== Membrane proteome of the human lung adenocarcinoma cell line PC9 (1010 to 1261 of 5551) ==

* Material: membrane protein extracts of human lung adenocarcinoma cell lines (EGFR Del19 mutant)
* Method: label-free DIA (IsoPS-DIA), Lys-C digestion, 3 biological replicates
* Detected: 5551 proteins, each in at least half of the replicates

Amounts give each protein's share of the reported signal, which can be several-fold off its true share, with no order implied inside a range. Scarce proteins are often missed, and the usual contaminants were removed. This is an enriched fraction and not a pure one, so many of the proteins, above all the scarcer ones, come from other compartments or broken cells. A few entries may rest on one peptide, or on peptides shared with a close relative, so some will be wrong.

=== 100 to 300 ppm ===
Gene name,Protein id,Protein name
ABCC2,Q92887,ATP-binding cassette sub-family C member 2
ABCC5,O15440,ATP-binding cassette sub-family C member 5
ABCD3,P28288,ATP-binding cassette sub-family D member 3
ABHD6,Q9BV23,Monoacylglycerol lipase ABHD6
ACBD5,Q5T8D3,Acyl-CoA-binding domain-containing protein 5
ACLY,P53396,ATP-citrate synthase
ACOT9,Q9Y305,"Acyl-coenzyme A thioesterase 9, mitochondrial"
ACSL4,O60488,Long-chain-fatty-acid--CoA ligase 4
ADGRG1,Q9Y653,Adhesion G-protein coupled receptor G1
ADGRG6,Q86SQ4,Adhesion G-protein coupled receptor G6
ADPGK,Q9BRR6,ADP-dependent glucokinase
AGPAT2,O15120,1-acyl-sn-glycerol-3-phosphate acyltransferase beta
AGPAT5,Q9NUQ2,1-acyl-sn-glycerol-3-phosphate acyltransferase epsilon
AHCY,P23526,Adenosylhomocysteinase
AKAP1,Q92667,"A-kinase anchor protein 1, mitochondrial"
AKAP12,Q02952,A-kinase anchor protein 12
ALG11,Q2TAA5,"GDP-Man:Man(3)GlcNAc(2)-PP-Dol alpha-1,2-mannosyltransferase"
ALG14,Q96F25,UDP-N-acetylglucosamine transferase subunit ALG14
ANKRD22,Q5VYY1,Ankyrin repeat domain-containing protein 22
ANO6,Q4KMQ2,Anoctamin-6
ANXA11,P50995,Annexin A11
ARL13B,Q3SXY8,ADP-ribosylation factor-like protein 13B
ARPC2,O15144,Actin-related protein 2/3 complex subunit 2
ATP2B4,P23634,Plasma membrane calcium-transporting ATPase 4
ATP5PO,P48047,"ATP synthase peripheral stalk subunit OSCP, mitochondrial"
ATP6V0A2,Q9Y487,V-type proton ATPase 116 kDa subunit a 2
ATP8B1,O43520,Phospholipid-transporting ATPase IC
BCL2L13,Q9BXK5,Bcl-2-like protein 13
BET1,O15155,BET1 homolog
BZW1,Q7L1Q6,eIF5-mimic protein 2
BZW2,Q9Y6E2,eIF5-mimic protein 1
CAPN1,P07384,Calpain-1 catalytic subunit
CAPZB,P47756,F-actin-capping protein subunit beta
CASK,O14936,Peripheral plasma membrane protein CASK
CAVIN1,Q6NZI2,Caveolae-associated protein 1
CCDC90B,Q9GZT6,"Coiled-coil domain-containing protein 90B, mitochondrial"
CD151,P48509,CD151 antigen
CD46,P15529,Membrane cofactor protein
CD74,P04233,HLA class II histocompatibility antigen gamma chain
CEACAM5,P06731,Cell adhesion molecule CEACAM5
CHMP6,Q96FZ7,Charged multivesicular body protein 6
CMTM6,Q9NX76,CKLF-like MARVEL transmembrane domain-containing protein 6
COL17A1,Q9UMD9,Collagen alpha-1(XVII) chain
COX14,Q96I36,Cytochrome c oxidase assembly protein COX14
COX7B,P24311,"Cytochrome c oxidase subunit 7B, mitochondrial"
CRKL,P46109,Crk-like protein
CSNK1G1,Q9HCP0,Casein kinase I isoform gamma-1
CXADR,P78310,Coxsackievirus and adenovirus receptor
CYP4F3,Q08477,Cytochrome P450 4F3
DDR1,Q08345,Epithelial discoidin domain-containing receptor 1
DDX17,Q92841,Probable ATP-dependent RNA helicase DDX17
DDX39B,Q13838,Spliceosome RNA helicase DDX39B
DDX3X,O00571,ATP-dependent RNA helicase DDX3X
DGKE,P52429,Diacylglycerol kinase epsilon
DHRS1,Q96LJ7,Dehydrogenase/reductase SDR family member 1
DHX15,O43143,ATP-dependent RNA helicase DHX15
DNAJB1,P25685,DnaJ homolog subfamily B member 1
DNAJB11,Q9UBS4,DnaJ homolog subfamily B member 11
DNAJC1,Q96KC8,DnaJ homolog subfamily C member 1
DNAJC13,O75165,DnaJ homolog subfamily C member 13
DNAJC16,Q9Y2G8,DnaJ homolog subfamily C member 16
DNAJC25,Q9H1X3,DnaJ homolog subfamily C member 25
DPY19L1,Q2PZI1,Protein C-mannosyl-transferase DPY19L1
DSG2,Q14126,Desmoglein-2
ECHS1,P30084,"Enoyl-CoA hydratase, mitochondrial"
ECPAS,Q5VYK3,Proteasome adapter and scaffold protein ECM29
EEF1B2,P24534,Elongation factor 1-beta
EFTUD2,Q15029,116 kDa U5 small nuclear ribonucleoprotein component
EHD4,Q9H223,EH domain-containing protein 4
EIF2S2,P20042,Eukaryotic translation initiation factor 2 subunit 2
EMD,P50402,Emerin
EPHX3,Q9H6B9,Epoxide hydrolase 3
ERH,P84090,Enhancer of rudimentary homolog
ETHE1,O95571,"Persulfide dioxygenase ETHE1, mitochondrial"
EXOC4,Q96A65,Exocyst complex component 4
FADS2,O95864,Acyl-CoA 6-desaturase
FAHD1,Q6P587,"Oxaloacetate tautomerase FAHD1, mitochondrial"
FAM177A1,Q8N128,Protein FAM177A1
FAM234A,Q9H0X4,Protein FAM234A
FASN,P49327,Fatty acid synthase
FDFT1,P37268,Squalene synthase
FITM2,Q8N6M3,Acyl-coenzyme A diphosphatase FITM2
FUT8,Q9BYC5,"Alpha-(1,6)-fucosyltransferase"
GALNT10,Q86SR1,Polypeptide N-acetylgalactosaminyltransferase 10
GDE1,Q9NZC3,Glycerophosphodiester phosphodiesterase 1
GJB3,O75712,Gap junction beta-3 protein
GLCE,O94923,D-glucuronyl C5-epimerase
GMPS,P49915,GMP synthase [glutamine-hydrolyzing]
GOLIM4,O00461,Golgi integral membrane protein 4
GOLM1,Q8NBJ4,Golgi membrane protein 1
GPAA1,O43292,GPI-anchor transamidase component GPAA1
GSTK1,Q9Y2Q3,Glutathione S-transferase kappa 1
HK2,P52789,Hexokinase-2
HMGCL,P35914,"Hydroxymethylglutaryl-CoA lyase, mitochondrial"
HNRNPD,Q14103,Heterogeneous nuclear ribonucleoprotein D0
HNRNPM,P52272,Heterogeneous nuclear ribonucleoprotein M
HSDL1,Q3SXM5,Inactive hydroxysteroid dehydrogenase-like protein 1
HSPH1,Q92598,Heat shock protein 105 kDa
ICAM2,P13598,Intercellular adhesion molecule 2
IGSF8,Q969P0,Immunoglobulin superfamily member 8
INF2,Q27J81,Inverted formin-2
IPO5,O00410,Importin-5
JAGN1,Q8N5M9,Protein jagunal homolog 1
KDELR3,O43731,ER lumen protein-retaining receptor 3
KDSR,Q06136,3-ketodihydrosphingosine reductase
KIAA2013,Q8IYS2,Uncharacterized protein KIAA2013
KIF5B,P33176,Kinesin-1 heavy chain
LAMC2,Q13753,Laminin subunit gamma-2
LCLAT1,Q6UWP7,Lysocardiolipin acyltransferase 1
LCN2,P80188,Neutrophil gelatinase-associated lipocalin
LDLR,P01130,Low-density lipoprotein receptor
LGALS3,P17931,Galectin-3
LLPH,Q9BRT6,Protein LLP homolog
LMNA,P02545,Prelamin-A/C
LONP1,P36776,"Lon protease homolog, mitochondrial"
LTBR,P36941,Tumor necrosis factor receptor superfamily member 3
LY6D,Q14210,Lymphocyte antigen 6D
LYPLA1,O75608,Acyl-protein thioesterase 1
MACF1,Q9UPN3,"Microtubule-actin cross-linking factor 1, isoforms 1/2/3/4/5"
MACO1,Q8N5G2,Macoilin
MAN1A2,O60476,"Mannosyl-oligosaccharide 1,2-alpha-mannosidase IB"
MAN1B1,Q9UKM7,"Endoplasmic reticulum mannosyl-oligosaccharide 1,2-alpha-mannosidase"
MBLAC2,Q68D91,Acyl-coenzyme A thioesterase MBLAC2
MCCC2,Q9HCC0,"Methylcrotonoyl-CoA carboxylase beta chain, mitochondrial"
MCM3,P25205,DNA replication licensing factor MCM3
MCUR1,Q96AQ8,Mitochondrial calcium uniporter regulator 1
MIA2,Q96PC5,Melanoma inhibitory activity protein 2
MOSPD2,Q8NHP6,Motile sperm domain-containing protein 2
MPZL1,O95297,Myelin protein zero-like protein 1
MRPL3,P09001,Large ribosomal subunit protein uL3m
MRPL35,Q9NZE8,Large ribosomal subunit protein bL35m
MRPL38,Q96DV4,Large ribosomal subunit protein mL38
MRPS17,Q9Y2R5,Small ribosomal subunit protein uS17m
MT-ATP6,P00846,ATP synthase F(0) complex subunit a
MTR,Q99707,Methionine synthase
MTX1,Q13505,Metaxin-1
MYBPC3,Q14896,"Myosin-binding protein C, cardiac-type"
MYH16,Q9H6N6,Putative uncharacterized protein MYH16
MYO1E,Q12965,Unconventional myosin-Ie
NAMPT,P43490,Nicotinamide phosphoribosyltransferase
NCOA4,Q13772,Nuclear receptor coactivator 4
NDUFA6,P56556,NADH dehydrogenase [ubiquinone] 1 alpha subcomplex subunit 6
NDUFAF2,Q8N183,NADH dehydrogenase [ubiquinone] 1 alpha subcomplex assembly factor 2
NDUFS2,O75306,"NADH dehydrogenase [ubiquinone] iron-sulfur protein 2, mitochondrial"
NDUFS3,O75489,"NADH dehydrogenase [ubiquinone] iron-sulfur protein 3, mitochondrial"
NHSL3,Q9P206,NHS-like protein 3
NOP58,Q9Y2X3,Nucleolar protein 58
NR1D2,Q14995,Nuclear receptor subfamily 1 group D member 2
NUP93,Q8N1F7,Nuclear pore complex protein Nup93
OGDH,Q02218,2-oxoglutarate dehydrogenase complex component E1
OSBPL3,Q9H4L5,Oxysterol-binding protein-related protein 3
OXA1L,Q15070,Mitochondrial inner membrane protein OXA1L
PA2G4,Q9UQ80,Proliferation-associated protein 2G4
PAFAH2,Q99487,"Platelet-activating factor acetylhydrolase 2, cytoplasmic"
PARL,Q9H300,"Presenilin-associated rhomboid-like protein, mitochondrial"
PBXIP1,Q96AQ6,Pre-B-cell leukemia transcription factor-interacting protein 1
PEX11B,O96011,Peroxisomal membrane protein 11B
PGD,P52209,"6-phosphogluconate dehydrogenase, decarboxylating"
PGRMC1,O00264,Membrane-associated progesterone receptor component 1
PHGDH,O43175,D-3-phosphoglycerate dehydrogenase
PI4KA,P42356,Phosphatidylinositol 4-kinase alpha
PKD2,Q13563,Polycystin-2
PLK4,O00444,Serine/threonine-protein kinase PLK4
PLOD1,Q02809,"Procollagen-lysine,2-oxoglutarate 5-dioxygenase 1"
PLSCR1,O15162,Phospholipid scramblase 1
PMPCB,O75439,Mitochondrial-processing peptidase subunit beta
PPA2,Q9H2U2,"Inorganic pyrophosphatase 2, mitochondrial"
PPL,O60437,Periplakin
PRPF19,Q9UMS4,Pre-mRNA-processing factor 19
PRPF6,O94906,Pre-mRNA-processing factor 6
PRPF8,Q6P2Q9,Pre-mRNA-processing-splicing factor 8
PSENEN,Q9NZ42,Gamma-secretase subunit PEN-2
PSMA7,O14818,Proteasome subunit alpha type-7
PSMC1,P62191,26S proteasome regulatory subunit 4
PSMC3,P17980,26S proteasome regulatory subunit 6A
PTCD3,Q96EY7,Small ribosomal subunit protein mS39
RAB22A,Q9UL26,Ras-related protein Rab-22A
RAB29,O14966,Ras-related protein Rab-7L1
RAB31,Q13636,Ras-related protein Rab-31
RANBP2,P49792,E3 SUMO-protein ligase RanBP2
RARS1,P54136,"Arginine--tRNA ligase, cytoplasmic"
RBMX,P38159,"RNA-binding motif protein, X chromosome"
RCC1L,Q96I51,RCC1-like G exchanging factor-like protein
REEP4,Q9H6H4,Receptor expression-enhancing protein 4
RFC4,P35249,Replication factor C subunit 4
RHOF,Q9HBH0,Rho-related GTP-binding protein RhoF
RPL35,P42766,Large ribosomal subunit protein uL29
RPS12,P25398,Small ribosomal subunit protein eS12
RPS5,P46782,Small ribosomal subunit protein uS7
S100P,P25815,Protein S100-P
SDC1,P18827,Syndecan-1
SDCBP,O00560,Syntenin-1
SERP2/SERP1,Q8N6R1,Stress-associated endoplasmic reticulum protein 2
SF3A3,Q12874,Splicing factor 3A subunit 3
SFT2D3,Q587I9,Vesicle transport protein SFT2C
SLC25A17,O43808,Peroxisomal membrane protein PMP34
SLC25A19,Q9HC21,Mitochondrial thiamine pyrophosphate carrier
SLC27A2,O14975,Long-chain fatty acid transport protein 2
SLC29A1,Q99808,Equilibrative nucleoside transporter 1
SLC33A1,O00400,Acetyl-coenzyme A transporter 1
SLC5A3,P53794,Sodium/myo-inositol cotransporter
SLC67A1,Q96BI1,Solute carrier family 67 member A1
SLC6A6,P31641,Sodium- and chloride-dependent taurine transporter
SLC6A8,P48029,Sodium- and chloride-dependent creatine transporter 1
SLC7A1,P30825,High affinity cationic amino acid transporter 1
SMC2,O95347,Structural maintenance of chromosomes protein 2
SMPD4,Q9NXE4,Sphingomyelin phosphodiesterase 4
SNRNP200,O75643,U5 small nuclear ribonucleoprotein 200 kDa helicase
SNRPD2,P62316,Small nuclear ribonucleoprotein Sm D2
SPG7,Q9UQ90,Mitochondrial inner membrane m-AAA protease component paraplegin
SQSTM1,Q13501,Sequestosome-1
STEAP3,Q658P3,Metalloreductase STEAP3
STOML2,Q9UJZ1,"Stomatin-like protein 2, mitochondrial"
STX5,Q13190,Syntaxin-5
SUCLG2,Q96I99,"Succinate--CoA ligase [GDP-forming] subunit beta, mitochondrial"
SUN2,Q9UH99,SUN domain-containing protein 2
SYNE2,Q8WXH0,Nesprin-2
TFG,Q92734,Protein TFG
TMED9,Q9BVK6,Transmembrane emp24 domain-containing protein 9
TMEM164,Q5U3C3,Transmembrane protein 164
TMEM165,Q9HC07,Putative divalent cation/proton antiporter TMEM165
TMEM223,A0PJW6,Transmembrane protein 223
TMEM41A,Q96HV5,Transmembrane protein 41A
TMEM41B,Q5BJD5,Transmembrane protein 41B
TMPO,P42167,"Lamina-associated polypeptide 2, isoforms beta/gamma"
TNFAIP2,Q03169,Tumor necrosis factor alpha-induced protein 2
TNPO1,Q92973,Transportin-1
TOP1,P11387,DNA topoisomerase 1
TRABD,Q9H4I3,TraB domain-containing protein
TXN,P10599,Thioredoxin
UTRN,P46939,Utrophin
VKORC1L1,Q8N0U8,Vitamin K epoxide reductase complex subunit 1-like protein 1
VPS13A,Q96RL7,Intermembrane lipid transfer protein VPS13A
XRCC6,P12956,X-ray repair cross-complementing protein 6
YIPF1,Q9Y548,Protein YIPF1
YIPF3,Q9GZM5,Protein YIPF3
ZW10,O43264,Centromere/kinetochore protein zw10 homolog

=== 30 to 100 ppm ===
Gene,Protein id,Protein
COA1,Q9GZY4,Cytochrome c oxidase assembly factor 1 homolog
DDX56,Q9NY93,Probable ATP-dependent RNA helicase DDX56
EXTL3,O43909,Exostosin-like 3
HINT2,Q9BX68,Adenosine 5'-monophosphoramidase HINT2
HNRNPA3,P51991,Heterogeneous nuclear ribonucleoprotein A3
IL6ST,P40189,Interleukin-6 receptor subunit beta
LPCAT4,Q643R3,Lysophospholipid acyltransferase LPCAT4
LSG1,Q9H089,Large subunit GTPase 1 homolog
MMGT1,Q8N4V1,ER membrane protein complex subunit 5
MSH6,P52701,DNA mismatch repair protein Msh6
RHOC,P08134,Rho-related GTP-binding protein RhoC
RPL7L1,Q6DKI1,Ribosomal protein uL30-like
SF3B3,Q15393,Splicing factor 3B subunit 3
TRIO,O75962,Triple functional domain protein
WDR1,O75083,WD repeat-containing protein 1